# Acetylserine

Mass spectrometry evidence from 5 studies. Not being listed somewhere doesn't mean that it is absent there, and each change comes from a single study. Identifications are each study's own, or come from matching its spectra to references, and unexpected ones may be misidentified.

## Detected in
  cultured cells (Cryptococcus neoformans) | 1 study
  HEK293T cells (Homo sapiens) | 1 study
  blood plasma (Homo sapiens) | 1 study
  bone marrow (Mus musculus) | 1 study
  liver (Mus musculus) | 1 study

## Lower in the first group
  20 mM phosphate vs low phosphate, both iron-replete, 6 h — Cryptococcus neoformans H99 cells grown in liquid culture — 11× (n=4)